**Drosophila melanogaster Wdr92 (IP21091p)**

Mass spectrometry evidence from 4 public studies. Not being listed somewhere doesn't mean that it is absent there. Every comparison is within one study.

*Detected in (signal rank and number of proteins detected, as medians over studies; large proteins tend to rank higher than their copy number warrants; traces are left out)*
testis: #960 of 5700 (1 study)
prepupa: #4700 of 6900 (1 study)

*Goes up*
Fl(2)d knockdown vs lacZ control knockdown [Drosophila S2R+ cells]: 1.7x (n=4)

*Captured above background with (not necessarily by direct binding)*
Myc::Ecd wild-type pull-down vs mock [anti-Myc immunoprecipitates from Drosophila melanogaster S2 cells]: quantified only in Ecd WT (n=4)
Myc::Ecd del34 pull-down vs mock [anti-Myc immunoprecipitates from Drosophila melanogaster S2 cells]: quantified only in Ecd del34 (n=4)